== Proteome changes in human RPE1 cells after six versus two days of palbociclib G1 arrest (rows 1–266 of 1066) ==

Palbociclib inhibits CDK4/6 and arrests RPE1 cells in G1, but the cells keep growing. After six days at low density they become much larger than after two days. This comparison reflects both the longer arrest and the larger size, and enlarged arrested cells are prone to senescence.

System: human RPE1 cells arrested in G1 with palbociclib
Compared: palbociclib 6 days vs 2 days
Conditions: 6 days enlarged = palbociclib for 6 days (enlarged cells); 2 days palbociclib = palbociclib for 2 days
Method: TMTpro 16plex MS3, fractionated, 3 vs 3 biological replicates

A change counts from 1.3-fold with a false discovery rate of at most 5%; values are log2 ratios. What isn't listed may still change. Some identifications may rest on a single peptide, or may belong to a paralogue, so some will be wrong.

Of 5635 proteins compared, 497 were higher and 569 lower in “6 days enlarged” than in “2 days palbociclib”.

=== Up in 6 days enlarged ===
ACTBL2 | +2.1, 3/3 agree
ICAM1 | +1.9, 3/3 agree
ATG2B | +1.9, 3/3 agree
CAVIN2 | +1.9, 3/3 agree
DPP4 | +1.8, 3/3 agree
CD82 | +1.8, 3/3 agree
BNIP3 | +1.7, 3/3 agree
SELENOW | +1.7, 3/3 agree
LMOD1 | +1.6, 3/3 agree
LGMN | +1.6, 3/3 agree
AKR1B10 | +1.6, 3/3 agree
ARHGDIB | +1.5, 3/3 agree
RDH10 | +1.3, 3/3 agree
ITGB3 | +1.2, 3/3 agree
CLSTN2 | +1.2, 3/3 agree
BET1 | +1.2, 3/3 agree
SOD2 | +1.2, 3/3 agree
SIAE | +1.2, 3/3 agree
AK4 | +1.2, 3/3 agree
GBP2 | +1.1, 3/3 agree
PALMD | +1.1, 3/3 agree
ITGA2 | +1.1, 3/3 agree
HERC6 | +1.1, 3/3 agree
SULF1 | +1.1, 3/3 agree
DENND2A | +1.0, 3/3 agree
TAGLN | +1.0, 3/3 agree
PLOD2 | +1.0, 3/3 agree
CRYAB | +1.0, 3/3 agree
GSN | +1.0, 3/3 agree
CTSF | +1.0, 3/3 agree
CLIC4 | +1.0, 3/3 agree
LXN | +1.0, 3/3 agree
AKR1B1 | +1.0, 3/3 agree
DHRS3 | +1.0, 3/3 agree
CDKN1A | +1.0, 3/3 agree
P4HA1 | +1.0, 3/3 agree
FAP | +1.0, 3/3 agree
ERMP1 | +1.0, 3/3 agree
NRBP2 | +1.0, 3/3 agree
GAA | +0.9, 3/3 agree
POFUT2 | +0.9, 3/3 agree
SMPDL3A | +0.9, 3/3 agree
PLBD2 | +0.9, 3/3 agree
TXNIP | +0.9, 3/3 agree
TGM2 | +0.9, 3/3 agree
PLAT | +0.9, 3/3 agree
GBP1 | +0.8, 3/3 agree
SELENOF | +0.8, 3/3 agree
ASAH1 | +0.8, 3/3 agree
ACAD10 | +0.8, 3/3 agree
COPZ2 | +0.8, 3/3 agree
CPM | +0.8, 3/3 agree
KRT18 | +0.8, 3/3 agree
KRT8 | +0.8, 3/3 agree
NCKIPSD | +0.8, 3/3 agree
LPCAT4 | +0.8, 3/3 agree
ACSS3 | +0.8, 3/3 agree
PRPS1 | +0.8, 3/3 agree
COL4A1 | +0.8, 3/3 agree
SH3BGRL | +0.8, 3/3 agree
PRUNE2 | +0.8, 3/3 agree
ACAA1 | +0.8, 3/3 agree
ANO6 | +0.8, 3/3 agree
PTGIS | +0.8, 3/3 agree
CASP3 | +0.8, 3/3 agree
TSHZ1 | +0.8, 3/3 agree
NES | +0.8, 3/3 agree
CDCP1 | +0.8, 3/3 agree
CTSB | +0.8, 3/3 agree
CYB5R1 | +0.8, 3/3 agree
SLC9A7 | +0.8, 3/3 agree
RRM2B | +0.8, 3/3 agree
SGSH | +0.7, 3/3 agree
VCL | +0.7, 3/3 agree
PDIA5 | +0.7, 3/3 agree
BCAS3 | +0.7, 3/3 agree
GPNMB | +0.7, 3/3 agree
CALD1 | +0.7, 3/3 agree
FAM210A | +0.7, 3/3 agree
NDRG1 | +0.7, 3/3 agree
ITGBL1 | +0.7, 3/3 agree
EDIL3 | +0.7, 3/3 agree
SEPTIN6 | +0.7, 3/3 agree
RHBDF1 | +0.7, 3/3 agree
NT5C2 | +0.7, 3/3 agree
CLCN7 | +0.7, 3/3 agree
RAB4B | +0.7, 3/3 agree
PBLD | +0.7, 3/3 agree
ADGRL2 | +0.7, 3/3 agree
DYSF | +0.7, 3/3 agree
SLC38A10 | +0.7, 3/3 agree
TNFRSF10B | +0.7, 3/3 agree
SGPL1 | +0.7, 3/3 agree
NAIP | +0.7, 3/3 agree
DPP7 | +0.7, 3/3 agree
GLB1 | +0.7, 3/3 agree
SHFL | +0.7, 3/3 agree
PYGL | +0.7, 3/3 agree
ARSB | +0.7, 3/3 agree
RCN1 | +0.7, 3/3 agree
FARP1 | +0.7, 3/3 agree
ERGIC1 | +0.7, 3/3 agree
IKBIP | +0.7, 3/3 agree
GPX4 | +0.7, 3/3 agree
ACAD11 | +0.7, 3/3 agree
PDZD8 | +0.7, 3/3 agree
DSE | +0.7, 3/3 agree
FBXL8 | +0.7, 3/3 agree
MYL9 | +0.7, 3/3 agree
CACNA2D1 | +0.7, 3/3 agree
STARD3NL | +0.7, 3/3 agree
COL4A2 | +0.7, 3/3 agree
NANS | +0.7, 3/3 agree
CLN5 | +0.7, 3/3 agree
SCARB2 | +0.7, 3/3 agree
NDUFA7 | +0.7, 3/3 agree
CPQ | +0.7, 3/3 agree
GGT7 | +0.7, 3/3 agree
MYL1 | +0.7, 3/3 agree
RFTN1 | +0.7, 3/3 agree
KATNAL1 | +0.7, 3/3 agree
NNMT | +0.7, 3/3 agree
TRIM22 | +0.7, 3/3 agree
LIMS2 | +0.7, 3/3 agree
TMEM131 | +0.7, 3/3 agree
PGM1 | +0.7, 3/3 agree
SMIM7 | +0.7, 3/3 agree
PPIC | +0.7, 3/3 agree
CRIP2 | +0.7, 3/3 agree
SMPD1 | +0.6, 3/3 agree
VAMP2 | +0.6, 3/3 agree
PLOD1 | +0.6, 3/3 agree
ARSA | +0.6, 3/3 agree

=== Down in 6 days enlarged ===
LIMD2 | -1.7, 3/3 agree
WTAP | -1.6, 3/3 agree
PTX3 | -1.4, 3/3 agree
PLPP3 | -1.3, 3/3 agree
PTMA | -1.3, 3/3 agree
WBP4 | -1.2, 3/3 agree
RPL22L1 | -1.2, 3/3 agree
ZNF668 | -1.2, 3/3 agree
H3C1 | -1.2, 3/3 agree
SEC14L1 | -1.2, 3/3 agree
WDR4 | -1.2, 3/3 agree
RFC1 | -1.1, 3/3 agree
DDX39A | -1.1, 3/3 agree
H1-4 | -1.1, 3/3 agree
AXL | -1.1, 3/3 agree
FOXG1 | -1.1, 3/3 agree
AMIGO2 | -1.1, 3/3 agree
ATPAF1 | -1.0, 3/3 agree
POLA2 | -1.0, 3/3 agree
SPEN | -1.0, 3/3 agree
PM20D2 | -1.0, 3/3 agree
TOE1 | -1.0, 3/3 agree
DYNC2I1 | -1.0, 3/3 agree
ZKSCAN1 | -1.0, 3/3 agree
HELLS | -1.0, 3/3 agree
EP400 | -1.0, 3/3 agree
CSPG4 | -1.0, 3/3 agree
SLC7A11 | -1.0, 3/3 agree
CDK2AP1 | -1.0, 3/3 agree
PWWP2A | -1.0, 3/3 agree
TACC3 | -1.0, 3/3 agree
UTP3 | -1.0, 3/3 agree
ARID2 | -1.0, 3/3 agree
POLD1 | -0.9, 3/3 agree
HMGB3 | -0.9, 3/3 agree
NKTR | -0.9, 3/3 agree
FOSL2 | -0.9, 3/3 agree
H1-2 | -0.9, 3/3 agree
CEP295 | -0.9, 3/3 agree
CWC27 | -0.9, 3/3 agree
NSUN5P2 | -0.9, 3/3 agree
PIAS2 | -0.9, 3/3 agree
PDCD2L | -0.9, 3/3 agree
HMGN2 | -0.9, 3/3 agree
PUM2 | -0.9, 3/3 agree
HMGB2 | -0.9, 3/3 agree
H2AZ1 | -0.9, 3/3 agree
DUT | -0.9, 3/3 agree
MT1E | -0.9, 3/3 agree
RIF1 | -0.9, 3/3 agree
SHCBP1 | -0.9, 3/3 agree
H1-5 | -0.9, 3/3 agree
FRMD4A | -0.8, 3/3 agree
YJU2 | -0.8, 3/3 agree
ASNS | -0.8, 3/3 agree
MCM5 | -0.8, 3/3 agree
BRD9 | -0.8, 3/3 agree
DDX21 | -0.8, 3/3 agree
NCAPG | -0.8, 3/3 agree
MXRA8 | -0.8, 3/3 agree
FGD4 | -0.8, 3/3 agree
CKAP2 | -0.8, 3/3 agree
TRMT1L | -0.8, 3/3 agree
FAR1 | -0.8, 3/3 agree
NFIX | -0.8, 3/3 agree
MTA3 | -0.8, 3/3 agree
UBR7 | -0.8, 3/3 agree
SMC4 | -0.8, 3/3 agree
MCM4 | -0.8, 3/3 agree
PIR | -0.8, 3/3 agree
SLC38A2 | -0.8, 3/3 agree
PCNP | -0.8, 3/3 agree
RNASEH2B | -0.8, 3/3 agree
NCAPD2 | -0.8, 3/3 agree
UBE2C | -0.8, 3/3 agree
MTERF3 | -0.8, 3/3 agree
E2F4 | -0.8, 3/3 agree
MCM2 | -0.8, 3/3 agree
SMN1 | -0.8, 3/3 agree
UPP1 | -0.8, 3/3 agree
NCAPH | -0.8, 3/3 agree
SSNA1 | -0.8, 3/3 agree
COMTD1 | -0.8, 3/3 agree
DPH5 | -0.8, 3/3 agree
RRM2 | -0.8, 3/3 agree
AFF4 | -0.7, 3/3 agree
SMARCAD1 | -0.7, 3/3 agree
POLD3 | -0.7, 3/3 agree
CTU2 | -0.7, 3/3 agree
MCM6 | -0.7, 3/3 agree
EXOSC6 | -0.7, 3/3 agree
PHIP | -0.7, 3/3 agree
MORF4L1 | -0.7, 3/3 agree
TTYH3 | -0.7, 3/3 agree
ZMYND11 | -0.7, 3/3 agree
DCXR | -0.7, 3/3 agree
UHRF1 | -0.7, 3/3 agree
ARPIN | -0.7, 3/3 agree
NASP | -0.7, 3/3 agree
EMG1 | -0.7, 3/3 agree
HMGB1P1 | -0.7, 3/3 agree
MRTFB | -0.7, 3/3 agree
H2BC1 | -0.7, 3/3 agree
NFIC | -0.7, 3/3 agree
BCL9L | -0.7, 3/3 agree
CHLSN | -0.7, 3/3 agree
PCNA | -0.7, 3/3 agree
SUPT16H | -0.7, 3/3 agree
NOLC1 | -0.7, 3/3 agree
EPHB2 | -0.7, 3/3 agree
TMPO | -0.7, 3/3 agree
AK5 | -0.7, 3/3 agree
MCM3 | -0.7, 3/3 agree
A8MVJ9, Putative histone PARylation factor 1-like | -0.7, 3/3 agree
USP22 | -0.7, 3/3 agree
GLYR1 | -0.7, 3/3 agree
LDLRAP1 | -0.7, 3/3 agree
TMA16 | -0.7, 3/3 agree
C19orf53 | -0.7, 3/3 agree
MSH6 | -0.7, 3/3 agree
URB1 | -0.7, 3/3 agree
PET100 | -0.7, 3/3 agree
FUS | -0.7, 3/3 agree
UTP25 | -0.7, 3/3 agree
UBR2 | -0.7, 3/3 agree
TXNL4A | -0.7, 3/3 agree
METTL5 | -0.7, 3/3 agree
GNB1L | -0.7, 3/3 agree
DNMT1 | -0.7, 3/3 agree
SLC1A5 | -0.7, 3/3 agree
TOP2A | -0.7, 3/3 agree
EXOSC9 | -0.7, 3/3 agree
USP16 | -0.7, 3/3 agree

Histones H3.1 and H1.4 and replication or chromatin proteins such as RFC1, POLA2, HELLS and MCM6 are lower after the longer arrest. This fits a fixed amount of chromatin being diluted in bigger cells, together with fading E2F-driven expression. Proteins that rise include ICAM1, SOD2, BNIP3, legumain and integrins, a pattern reminiscent of the senescence-associated phenotype.